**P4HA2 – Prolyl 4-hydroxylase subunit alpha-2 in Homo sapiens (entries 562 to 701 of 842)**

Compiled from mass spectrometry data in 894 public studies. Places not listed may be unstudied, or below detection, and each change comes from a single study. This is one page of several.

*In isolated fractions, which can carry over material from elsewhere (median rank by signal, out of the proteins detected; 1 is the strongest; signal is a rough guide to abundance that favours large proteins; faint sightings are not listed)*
Huh7 cells, cytoplasm: rank 1600 of 5700 (1 study)

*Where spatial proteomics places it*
endoplasmic reticulum: MRC-5 cells, fibroblasts, HFFF2 cells, U2OS cells, liver, HEK293 cells, A549 cells

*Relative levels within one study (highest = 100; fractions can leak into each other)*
central nervous system cancer cell lines 100, biliary tract cancer cell lines 73, kidney cancer cell lines 69, urinary tract cancer cells 64, down to haematopoietic and lymphoid cancer cell lines 7
hCMEC/D3 cells crude membranes 100, hCMEC/D3 cells plasma membrane 59, HBMEC/ciB cells crude membranes 45, HBMEC/ciB cells plasma membrane 33
BT-549 cells 100, HCC1569 cells 87, HCC1937 cells 61, HCC70 cells 54, down to SK-BR-3 cells 33
MDA-MB-157 cells 100, SUM149PT cells 52, HCC38 cells 48, HCC1143 cells 37, down to BT-20 cells 25
BT-549 cells 100, HCC1937 cells 78, HCC2157 cells 78, SUM185PE cells 62, down to MDA-MB-453 cells 41
hepatic stellate cells 100, liver sinusoidal endothelial cells 11
foreskin fibroblasts 100, embryoid bodies 8, induced pluripotent stem cells 5
foreskin fibroblasts 100, embryoid bodies 16, embryonic stem cells 12
foreskin fibroblasts 100, embryoid bodies 14, embryonic stem cells 12
RPMI-7951 cells 100, SH-4 cells 20, G-361 cells 10, SK-MEL-3 cells 10, down to SK-MEL-1 cells 5
KYSE-270 cells 100, TT cells 60, SU.86.86 cells 42, COR-L24 cells 29
foreskin fibroblasts 100, 2102Ep cells 28
HFE cells 100, MKN cells 7
iPSC-derived endothelial cells 100, HUVEC 39, induced pluripotent stem cells 5
fractions of trophectoderm stem cells: nanovesicles 100, whole 98, extracellular vesicles 39
CAL-33 cells 100, HEK293T cells 67, SK-N-AS cells 53, Jurkat cells 11
U2OS cells 100, RPE1 cells 69, HCT116 cells 20, HEK293T cells 19
SNU-387 cells 100, SNU-182 cells 44, HuH-6 cells 30, Huh7 cells 23, down to HuH-1 cells 4
LPS141 cells 100, NCI-H1975 cells 52, A431 cells 43, NCI-H2030 cells 38, down to K562 cells 4
MIA PaCa-2 cells 100, PANC-1 cells 99, HPAC cells 46, SW1990 cells 39, down to AsPC-1 cells 2
GAMG cells 100, U2OS cells 54, A549 cells 15, HEK293 cells 14, down to Jurkat cells 1
SNU-387 cells 100, SNU-182 cells 44, Huh-6 cells 31, Huh7 cells 23, down to HuH-1 cells 4
NLF cells 100, SH-SY5Y cells 70, NBL-S cells 47
GIN28 cells 100, astrocytes 66, GIN8 cells 59, GIN31 cells 41
GIN28 cells membranes 100, GIN8 cells membranes 52, GIN31 cells membranes 46, astrocytes membranes 28
pancreatic stellate cells 100, PANC-1 and stellate cell co-culture 26, PANC-1 cells 7
pancreatic stellate cells 100, PANC-1 and stellate cell co-culture 65, PANC-1 cells 28
KURAMOCHI cells 100, SK-OV-3 cells 89, OVSAHO cells 56, IGROV1 cells 55, down to ES-2 cells 18
K562 cells 100, NOMO-1 cells 29
BT-549 cells 100, MCF10A cells 34, MDA-MB-231 cells 12
fractions of HEK293T cells: REEP5-positive ER membrane vesicles 100, microsomes 18, whole 7
fractions of HEK293T cells: SEC61b-positive ER membrane vesicles 100, microsomes 55, whole 13
fractions of MDA-MB-231 cells: motile vesicles 100, large extracellular vesicles 47, blebbisomes 36, small extracellular vesicles 19

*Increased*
human 1BR3-hTERT immortalized fibroblasts; 6 Gy irradiation (48 h) vs untreated, in PBRM1 knockout cells: 1.9× (n=2)
human A375 melanoma cells; riboflavin-deficient vs 1 µM riboflavin medium, 144 h: 1.5× (n=5)
human A549 lung carcinoma cells (lysate); actinomycin D + nutlin-3a vs untreated: 3× (n=3)
human A549 cells; NS1 G184R vs NS1 G184 virus (F103/M106 background): 1.7× (n=6)
human A549 cells; NS1 G184R vs NS1 G184 virus (dsRNA-binding mutant, F103/M106 background): 3.2× (n=6)
primary B cells isolated from human peripheral blood and cultured; EBV infection (4 days) vs uninfected: 6.1× (n=3)
primary B cells isolated from human peripheral blood and cultured; EBV infection (7 days) vs uninfected: 9.3× (n=3)
primary B cells isolated from human peripheral blood and cultured; EBV infection (14 days) vs uninfected: 15× (n=3)
primary B cells isolated from human peripheral blood and cultured; EBV infection (28 days) vs uninfected: 10× (n=3)
surgically resected breast tissue from patients with triple-negative breast cancer; triple-negative breast tumor vs matched adjacent non-tumor tissue: 2.8× (n=9)
human BT-549 breast cancer cells vs human MCF-10A breast epithelial cells; BT-549 triple-negative breast cancer cells vs non-tumorigenic MCF-10A cells: 3× (n=9)
human C3A hepatocellular carcinoma cells; 3D culture vs 2D culture: 3.3× (n=3)
brain microvessels isolated from post-mortem human cortex; development group (neonates and infants) vs children and adults: 2.9× (n=10)
differentiated epithelial cells of human colon organoids grown in vitro vs stem cells of human colon organoids grown in vitro; differentiated cells vs stem cells: 3.5× (n=3)
goblet cells of human colon organoids grown in vitro vs stem cells of human colon organoids grown in vitro; goblet cells vs stem cells: 1.8× (n=3)
colorectal carcinoma tissue vs colorectal adenoma tissue; colorectal cancer vs adenoma: 1.9× (n=30)
cultured human cells; STM METTL3 inhibitor vs DMSO: 1.4× (n=4)
embryoid bodies differentiated from human hi12 iPSCs vs human hi12 induced pluripotent stem cells; embryoid bodies vs iPSCs: 1.5× (n=3)
human EW-22 Ewing sarcoma cells with doxycycline-inducible EWSR1-FLI1 shRNA; doxycycline-induced EWSR1-FLI1 knockdown vs untreated: 2.4× (n=3)
conditioned medium of patient-derived human glioblastoma cell lines MGG4, MGG6 and MGG8; differentiated glioma cells vs glioma stem-like cells: 28× (n=3)
human GSC456 glioblastoma stem cells; YRDC knockdown vs control knockdown, both in high threonine medium: 1.5× (n=4)
human HaCaT keratinocyte cell pellets; IL-1β vs vehicle control: 1.8× (n=5)
human HaCaT keratinocyte cell pellets; TNF-α vs vehicle control: 2.3× (n=5)
human Hap1 cells; chloroquine vs untreated: 1.5× (n=2)
human HCCLM3 hepatocellular carcinoma cells; TGFB1 (10 ng/mL, 48 h) vs untreated: 3.4× (n=3)
human HEK293 cells; MRPS27 knockout vs wild type: 2× (n=4)
human HEK293 cells; ATP5F1B knockout vs wild type: 2.6× (n=3)
human HEK293 cells; SDHA knockout vs control: 3× (n=3)
human HEK293T cells; chronic heat stress 39 °C for 4 days vs 37 °C, wild type: 2.9× (n=3)
human HEK293T cells; chronic heat stress 39 °C for 1 day vs 37 °C, Hsp90α knockout: 2.2× (n=3)
human HEK293T cells; chronic heat stress 39 °C for 4 days vs 37 °C, Hsp90α knockout: 2.6× (n=3)
human HEK293T cells; chronic heat stress 39 °C for 1 day vs 37 °C, Hsp90β knockout: 1.5× (n=3)
human HEK293T cells; chronic heat stress 39 °C for 4 days vs 37 °C, Hsp90β knockout: 2.1× (n=3)
human HEK293T cells; MG132 vs DMSO in complete medium: 1.7× (n=4)
human HEK293T cells; MG132 vs DMSO in cysteine-free medium: 1.7× (n=4)
human HepG2 cells; DFX (iron chelator) treatment vs untreated: 2.4× (n=3)
human HT-1080 fibrosarcoma cells; miR-940 overexpression vs control pre-miR transfection: 2.1× (n=4)
human HT-1080 fibrosarcoma cells; RSL3 vs vehicle (DMSO): 1.5× (n=3)
human hTERT RPE-1 retinal pigment epithelial cells; ionizing radiation-induced senescence vs proliferating cells: 2.5× (n=4)
human HUVEC-CS endothelial cells cultured in SILAC medium; hypoxia (24 h) vs normoxia, both vehicle control: 2.2× (n=3)
NP-40-insoluble fraction of human IMR90 lung fibroblasts; replicative senescent vs proliferative: 1.8× (n=4)
NP-40-insoluble fraction of human IMR90 lung fibroblasts; replicative senescent vs proliferative, both ATP-supplemented: 1.6× (n=4)
induced hepatocytes differentiated from human iPSCs in culture vs human induced pluripotent stem cells; induced hepatocytes vs iPSCs, both control: 7.1× (n=5)
H9 human embryonic stem cells differentiating into induced neurons by NGN2 induction; day 1 vs day 0 of neuronal differentiation: 2.6× (n=2)
H9 human embryonic stem cells differentiating into induced neurons by NGN2 induction; day 2 vs day 0 of neuronal differentiation: 5.9× (n=2)
H9 human embryonic stem cells differentiating into induced neurons by NGN2 induction; day 4 vs day 0 of neuronal differentiation: 4.5× (n=2)
H9 human embryonic stem cells differentiating into induced neurons by NGN2 induction; day 6 vs day 0 of neuronal differentiation: 3.1× (n=2); this study has 6 more such comparisons
small extracellular vesicles from the supernatant of human iPSC-derived astrocytes; TNFα and IL-1β stimulation (14 days) vs unstimulated: 6.8× (n=5)
human iPSC-derived cardiomyocytes; day 60 vs day 5 of maturation, cTnC D65A mutant: 7× (n=3)
human iPSC-derived cortical neurons; HTT antisense oligonucleotide vs non-targeting control antisense oligonucleotide: quantified only in HTT ASO (n=5)
human iPSC-derived endothelial cells vs human induced pluripotent stem cells; iPSC-derived endothelial cells (day 21) vs undifferentiated iPSCs: 17× (n=3)
human induced pluripotent stem cells differentiated into keratinocytes in culture; day 17 of differentiation vs day 0: 5.5× (n=5)
human induced pluripotent stem cells differentiated into keratinocytes in culture; passage 0 vs day 17 of differentiation: 3.2× (n=5)
human KOLF2.1J iPSCs differentiated into neurons in culture; day 3 of neuronal differentiation vs undifferentiated iPSCs: 3.7× (n=5)
human NGN3-inducible iPSC-derived neurons (NGN3m line) differentiated in culture; day 3 vs day 0 of doxycycline-induced NGN3 differentiation: quantified only in Day 3 (n=3)
human Ff-I01 iPSCs differentiated into hepatocyte-like cells in 2D culture; day 4 of differentiation vs day 0 iPSCs: 5.2× (n=2)
human Ff-I01 iPSCs differentiated into hepatocyte-like cells in 2D culture; day 7 of differentiation vs day 0 iPSCs: 7.9× (n=3)
human Ff-I01 iPSCs differentiated into hepatocyte-like cells in 2D culture; day 9 of differentiation vs day 0 iPSCs: 8.5× (n=3)
human Ff-I01 iPSCs differentiated into hepatocyte-like cells in 2D culture; day 11 of differentiation vs day 0 iPSCs: 8.3× (n=3); this study has 3 more such comparisons
human K029A melanoma cells; pitavastatin (24 h) vs DMSO, in BRAF-inhibitor resistant cells: 1.6× (n=3)
human K029A melanoma cells; chronic BRAF-inhibitor resistant vs parental, both DMSO-treated: 2× (n=3)
human K562 cells with SNORD98 gene inactivated; PMA vs untreated, in SNORD98-inactivated cells: quantified only in SNORD98 KO PMA (n=4)
human K562 cells with SNORD91A gene inactivated; PMA vs untreated, in SNORD91A-inactivated cells: 1.7× (n=4)
human K562 chronic myeloid leukemia cells and their imatinib-resistant derivative ImR; imatinib-resistant ImR vs parental K562, both drug-free: 1.4× (n=4)
iPSC-derived kidney organoids at day 20 of differentiation; hypoxia (1% O2, 48 h) vs normoxia at day 20: 1.9× (n=4)
immortalized human KM155C25 skeletal muscle satellite cells; differentiation day 3 (72 h) vs proliferating myoblasts (day -1): 1.5× (n=3)
immortalized human KM155C25 skeletal muscle satellite cells; differentiation day 4 (96 h) vs proliferating myoblasts (day -1): 1.5× (n=3)
liver tissue from patients with hepatocellular carcinoma; hepatocellular carcinoma tumor vs adjacent non-tumor tissue: 6.2× (n=124)
liver tissue of hepatocellular carcinoma patients; hepatocellular carcinoma tumor vs matched adjacent non-tumor tissue: 3.6× (n=8)
human LNCaP cells grown in charcoal-stripped serum medium; 10 nM R1881 vs ethanol vehicle: 2.1× (n=3)
lung tissue of non-small cell lung cancer patients; lung tumor vs normal tumor-adjacent tissue: 2.3× (n=25)
human LX-2 hepatic stellate cell line lysates; TGF-β1 vs untreated: 1.9× (n=6)
conditioned medium of human LX-2 hepatic stellate cell line; TGF-β1 vs untreated: 1.6× (n=4)
human MCF10A cells; TGF-β1 (10 days) vs untreated: 3.9× (n=2)
human MCF-7 breast cancer cells; FGF2 (24 h) vs control: 1.8× (n=3)
human MCF-7 breast cancer cells; FGF4 (24 h) vs control: 1.9× (n=3)
human MDA-MB-231 breast cancer cells; palbociclib (7 days) vs DMSO, in serum-containing medium: 2.1× (n=2)
human MDA-MB-231 breast cancer cells; palbociclib (7 days) vs DMSO, serum-free medium for the last 24 h: 1.7× (n=3)
human MDA-MB-231 breast cancer cells; Melbourne Medium vs conventional DMEM, both in 2D culture: 1.7× (n=4)
human MDA-MB-231 triple-negative breast cancer cells; radioresistant vs parental (radiosensitive): 3.7× (n=3)
human MO3.13 oligodendroglial cell line; PMA (96 h) vs untreated: 1.6× (n=3)
human NCI-H510 small cell lung cancer cells with doxycycline-inducible ONECUT2; ONECUT2 induction with doxycycline vs uninduced: 6.2× (n=4)
human high-grade serous ovarian cancer cells; BCL2 inhibitor (72 h) vs DMSO: 2.6× (n=3)
freshly frozen ovarian tumour tissue from patients; high-grade serous carcinoma vs endometrioid carcinoma: 4.8× (n=10)
formalin-fixed paraffin-embedded pancreas tissue from people; pancreatic ductal adenocarcinoma vs normal: quantified only in ductal adenocarcinoma (n=9)
human pancreatic ductal adenocarcinoma cells; sotorasib (5 days) vs DMSO: 1.6× (n=3)
human PaTu-8902 pancreatic cancer cells; 500 nM brequinar (7 days) vs DMSO: 1.6× (n=3)
human PaTu-8902 pancreatic cancer cells; 5 uM brequinar (7 days) vs DMSO: 1.3× (n=3)
human RD-ES Ewing sarcoma cells with doxycycline-inducible EWSR1-FLI1 shRNA; doxycycline-induced EWSR1-FLI1 knockdown vs untreated: 3.4× (n=3)
human RPE1 cells arrested in G1 with palbociclib; palbociclib 6 days vs 2 days: 1.5× (n=3)
human RPE1 cells arrested in G1 with palbociclib; palbociclib alone (enlarged) vs palbociclib plus Torin1 for 6 days: 1.5× (n=3)
human SH-SY5Y neuroblastoma cells; FT671 vs DMSO, undifferentiated: 2.1× (n=3)
human SK-HEP-1 hepatocellular carcinoma cells; 3D culture vs 2D culture: 4× (n=4)
normal skin tissue adjacent to keloid scars from patients; keloid scar vs adjacent normal skin: quantified only in keloid scar (n=6)
full-thickness skin biopsies from leg wounds of healthy older adults; 7 days after wounding vs 1 day after wounding: 1.3× (n=14)
human SKOV3-IP1 ovarian cancer cells; 500 nM decitabine vs untreated: 1.9× (n=3)
patient-derived SU-DIPGXIII diffuse midline glioma cells; FB23-2 (8 µM, 24 h) vs DMSO: quantified only in FB23-2 (n=3)
human SW1222 colorectal cancer cells; hypoxia vs normoxia, both at pH 7.4: 4.1× (n=3)
human SW1222 colorectal cancer cells; hypoxia vs normoxia, both at pH 6.4: 4.4× (n=3)
in vitro stimulated primary human T cells; chronic vs acute stimulation at day 8: 2.5× (n=3)
PMA-differentiated human THP-1 macrophages stimulated with LPS and IFNγ for 3 h; 2-bromopalmitate vs DMSO vehicle: 8.6× (n=3)
human naive pluripotent stem cells differentiated in 2D culture toward trophectoderm; 2% DMSO vs N2B27 medium without DMSO: 1.8×

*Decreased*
human 22Rv1 prostate cancer cells vs human RWPE-1 benign prostate epithelial cells; 22Rv1 prostate cancer cells vs benign RWPE-1 cells, both in MEM: quantified only in RWPE-1 MEM (n=3)
human A1847 ovarian cancer cells; dBET6-resistant vs parental: 5.1× (n=4)
human A1847 ovarian cancer cells; thalidomide-degrader-resistant vs parental: 9.9× (n=4)